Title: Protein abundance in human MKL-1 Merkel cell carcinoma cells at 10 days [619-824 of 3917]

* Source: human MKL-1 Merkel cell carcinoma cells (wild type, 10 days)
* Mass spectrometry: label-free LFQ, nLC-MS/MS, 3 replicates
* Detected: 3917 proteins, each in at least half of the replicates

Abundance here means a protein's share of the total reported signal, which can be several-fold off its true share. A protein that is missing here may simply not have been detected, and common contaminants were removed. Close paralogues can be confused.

Symbol	Share (%)
ECI1	0.03
RBM14	0.03
CKAP5	0.03
PTK7	0.03
UPF1	0.03
DNM2	0.029
DBI	0.029
TMEM97	0.029
KDM1A	0.029
SMARCC1	0.029
TPM4	0.029
LRRC47	0.029
CORO7	0.029
NANS	0.029
MTCH2	0.029
ARPC2	0.029
LAMP2	0.029
LAP3	0.029
ERO1A	0.029
PPP2CA	0.028
QARS1	0.028
TARDBP	0.028
DDX6	0.028
EIF5	0.028
CPD	0.028
RPA3	0.028
APMAP	0.028
RAB11B/RAB11A	0.028
ACAT2	0.028
PRPF4	0.028
OSBP	0.028
PGM1	0.028
TOMM22	0.028
CTNNB1	0.028
DDX46	0.028
HK1	0.028
AIFM1	0.028
USP39	0.028
RPL31	0.028
ME2	0.028
PREP	0.028
PDHB	0.028
THOC2	0.028
HMGB3	0.028
ACAT1	0.028
RBM12	0.028
RAB6A	0.028
TUBB8/TUBB8B	0.027
UGP2	0.027
CAPZB	0.027
COPG1	0.027
CNPY2	0.027
ELAVL2	0.027
STAG2	0.027
SLC1A5	0.027
CPNE3	0.027
ERH	0.027
H1-0	0.027
UBE2K	0.027
LMAN2	0.027
MTA2	0.027
PRPF40A	0.027
SEPTIN2	0.027
G6PD	0.027
DSTN	0.027
AK1	0.027
CDC42	0.027
SUPT6H	0.027
DHCR7	0.027
TIMM44	0.027
RALY	0.027
GNL1	0.027
AFDN	0.027
RBM25	0.026
VDAC3	0.026
CACYBP	0.026
SARNP	0.026
AFG3L2	0.026
RPS28	0.026
PSMD8	0.026
SRP14	0.026
PCMT1	0.026
NAMPT	0.026
MANF	0.026
PRPSAP2	0.026
AHSA1	0.026
SRRT	0.026
PFKL	0.026
ADAR	0.026
EIF3L	0.026
RPL11	0.026
BANF1	0.026
PDHA1	0.026
PFKP	0.026
DKC1	0.025
CCDC47	0.025
MAPRE1	0.025
ECH1	0.025
UBE2M	0.025
EIF3E	0.025
TECR	0.025
OTUB1	0.025
CYB5R1	0.025
AP2B1	0.025
DPY30	0.025
SMC2	0.025
NUDT5	0.025
FABP5	0.025
CKAP4	0.025
COPS4	0.025
DDX23	0.025
LBR	0.025
PSMB4	0.025
ABHD10	0.025
BCAT2	0.025
BSG	0.025
COPB2	0.025
PMPCA	0.025
MYO1B	0.024
SRP68	0.024
UBE2V2	0.024
SNRPA1	0.024
IGF2R	0.024
SRRM2	0.024
ASNS	0.024
RPL34	0.024
EIF4G2	0.024
NUP93	0.024
ABCE1	0.024
SEC24C	0.024
RPS23	0.024
RAC1/RAC2	0.024
NEFM	0.024
PDS5A	0.024
SMC4	0.024
RBM8A	0.024
NUDCD1	0.024
NOMO2/NOMO3	0.024
TPM3	0.024
MAT2A	0.024
CBX3	0.024
CHERP	0.024
TCEA1	0.023
EEF1E1	0.023
FDPS	0.023
ZMPSTE24	0.023
PAPSS1	0.023
DPP3	0.023
PDCD5	0.023
OPA1	0.023
DCTN1	0.023
SNRPA	0.023
WDR1	0.023
SMU1	0.023
CPSF6	0.023
TPD52L2	0.023
CBX5	0.022
CIRBP	0.022
EIF5B	0.022
DBN1	0.022
MAGOH	0.022
EBP	0.022
KRT19	0.022
FBL	0.022
GATD3	0.022
DCTN2	0.022
EIF3M	0.022
RSL1D1	0.022
AIMP1	0.022
PDS5B	0.022
SLC25A24	0.022
PSMB6	0.022
DCXR	0.022
UMPS	0.022
RTN3	0.022
PFAS	0.022
PRMT5	0.022
VRK1	0.022
ACTL6A	0.022
CYRIB	0.022
ETF1	0.022
RBM4	0.022
SAR1A	0.022
UBA3	0.022
PPME1	0.022
MACROH2A2	0.022
ERP44	0.022
TOP2B	0.022
CHGA	0.022
CDK1	0.022
NT5DC3	0.022
RPL35A	0.022
NUP205	0.022
SRSF7	0.021
COPS2	0.021
SEPTIN7	0.021
IPO9	0.021
RNH1	0.021
QSOX2	0.021
ABCF1	0.021
CBR1	0.021
RPS27L	0.021
SDHB	0.021
SGTA	0.021
RAD21	0.021
DTYMK	0.021